== Mus musculus Grm2 (Metabotropic glutamate receptor 2) ==

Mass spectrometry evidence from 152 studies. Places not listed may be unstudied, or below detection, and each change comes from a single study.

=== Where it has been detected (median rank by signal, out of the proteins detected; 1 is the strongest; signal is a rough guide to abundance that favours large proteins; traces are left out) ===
medial prefrontal cortex: no. 440 of 2400 (1 study)
prefrontal cortex: no. 960 of 5600 (4 studies, 630 to 1200)
striatum: no. 1100 of 5100 (9 studies, middle half 950 to 2000)
dentate gyrus: no. 920 of 3800 (2 studies, 280 to 1600)
cerebral cortex: no. 1100 of 5000 (13 studies, middle half 870 to 1200)
thalamus: no. 1500 of 8800 (1 study)
nucleus accumbens: no. 960 of 3500 (2 studies, 760 to 1200)
cortex: no. 1100 of 4200 (3 studies, 330 to 1400)
corpus callosum: no. 1200 of 5100 (2 studies, 680 to 1800)
hippocampus: no. 1300 of 4400 (39 studies, middle half 1000 to 1500)
brain: no. 1400 of 5100 (39 studies, middle half 1200 to 1800)
cerebellum: no. 1900 of 6000 (7 studies, 840 to 2700)
hypothalamus: no. 2000 of 6200 (4 studies, 1300 to 2400)
frontal cortex: no. 2200 of 5400 (2 studies, 1600 to 2800)
hippocampal graft (Homo sapiens with Mus musculus): no. 2900 of 7600 (1 study)
neural retina: no. 3000 of 6200 (2 studies)
retina: no. 2900 of 5400 (6 studies, 1600 to 3500)
hippocampal neurons: no. 3500 of 8000 (1 study)
muscle: no. 2400 of 3500 (1 study)
dentate gyrus granule cell layer: no. 2500 of 3700 (1 study)
primary neurons: no. 4300 of 9200 (1 study)
kidney: no. 4800 of 11000 (1 study)
liver: no. 4900 of 11000 (1 study)
cortical neurons: no. 4300 of 7700 (2 studies, 4000 to 4600)
microglia: no. 4300 of 7800 (2 studies, 3100 to 5600)
forebrain: no. 5100 of 7600 (1 study)

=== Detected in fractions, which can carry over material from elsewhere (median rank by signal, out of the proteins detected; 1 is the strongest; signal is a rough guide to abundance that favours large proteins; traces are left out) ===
retina, membranes: no. 160 of 4200 (1 study)
striatum, synaptosomes: no. 690 of 7800 (1 study)
striatum synaptosomes, synaptosomes: no. 420 of 2500 (1 study)
brain, membranes: no. 520 of 3900 (3 studies, 370 to 920)
cerebral cortex, synaptoneurosomes: no. 640 of 5500 (2 studies, 610 to 670)
forebrain, integral membranes: no. 430 of 1900 (1 study)
brain, extracellular vesicles: no. 680 of 2900 (2 studies, 340 to 1000)
striatum, synaptic membranes: no. 710 of 2400 (1 study)
brain, synaptoneurosomes: no. 970 of 4300 (1 study)
hippocampus, P2 membrane fraction: no. 810 of 2900 (1 study)
cerebral cortex, synaptosomes: no. 1300 of 6400 (2 studies, 1100 to 1400)
hippocampus, synaptosomes: no. 1200 of 5000 (3 studies, 330 to 1500)

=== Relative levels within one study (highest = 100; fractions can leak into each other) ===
brain 100, kidney 17, liver 14
cerebral cortex 100, hippocampus 72, cerebellum 36
brain 100, kidney 22, liver 20
brain 100
frontal cortex 100, hippocampus 75, cerebellum 60, striatum 53, down to tectum 30

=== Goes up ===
myelin purified from brains of mice; Fa2h knockout vs wild type, at 13 months of age: 1.9-fold (n=3)
brain of C57BL/6J mice; 4 weeks vs 1 week of age: 2.8-fold (n=9)

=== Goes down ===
striatum of mice; R6/2 vs non-carrier, both with astrocyte-targeted ZFP: 3.6-fold (n=3)
synaptic membrane fraction from striatum of mice; glutamatergic neuron-specific Fbxo7 knockout vs wild type: 1.6-fold (n=3)

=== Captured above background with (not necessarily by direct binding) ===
streptavidin pull-downs of biotinylated proteins from isolated cortical blood vessels of adult mice with astrocyte-specific AAV expression; astrocyte TurboID endfoot pull-down vs tdTomato control pull-down, both LPS-injected: 3.1-fold (n=3)
biotin-labeled proteins enriched from mouse cerebellum after in vivo photo-proximity labeling with GRID2 nanobody Nb381-DBF and labeling reagent 2; light irradiation (100 mA) vs no light: 2.1-fold (n=2)
nanobody pull-downs from prefrontal cortex of adult C57BL/6J mice; anti-mGlu2 nanobody pull-down vs non-targeting control nanobody pull-down: 17-fold (n=3)

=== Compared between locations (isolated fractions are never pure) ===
Mus musculus; isolated brain endothelial cells vs full brain tissue: 9.1-fold lower (n=4)
Mus musculus synaptic membranes; cerebellum vs hippocampus, males: 2.3-fold lower (n=4)
Mus musculus; cerebellum vs frontal cortex: 1.6-fold lower (n=8)
Mus musculus; kidney vs brain: 5.8-fold lower (n=2)
Mus musculus; kidney vs brain: 4.7-fold lower (n=2)
Mus musculus; liver vs brain: 7.2-fold lower (n=2)
Mus musculus; liver vs brain: 5-fold lower (n=2)

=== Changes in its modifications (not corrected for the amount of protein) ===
S833 phosphorylation (Q14BI2): hippocampus of adult male C57BL/6N mice; pilocarpine-induced status epilepticus vs mock treatment, both 4 h after, diazepam given to both: 1.4-fold lower (n=4)